## Os08g0550100 protein (Os08g0550100) in Oryza sativa

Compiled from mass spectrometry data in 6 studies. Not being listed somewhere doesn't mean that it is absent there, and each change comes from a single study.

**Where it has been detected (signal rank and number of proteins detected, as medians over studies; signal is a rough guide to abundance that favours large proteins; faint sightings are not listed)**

- seed: #460 of 6000 (1 study)
- leaf: #630 of 7700 (4 studies, 370 to 6100)
- seedling: #600 of 4200 (1 study)
- shoot (Oryza sativa with Rhizoctonia solani): #1900 of 4300 (1 study)
- shoot: #2000 of 4300 (1 study)